Cavia porcellus FAIM – Fas apoptotic inhibitory molecule [H0WAE0]

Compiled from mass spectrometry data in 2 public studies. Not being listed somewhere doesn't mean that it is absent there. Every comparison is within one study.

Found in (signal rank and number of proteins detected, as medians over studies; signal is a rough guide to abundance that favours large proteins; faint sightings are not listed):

- retina; no. 2400 of 6600 (1 study)
- choroid; no. 4700 of 6700 (1 study)

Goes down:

- aortic constriction plus isoproterenol heart failure vs sham control [left ventricle free wall of guinea pig hearts]: 1.3× (n=4)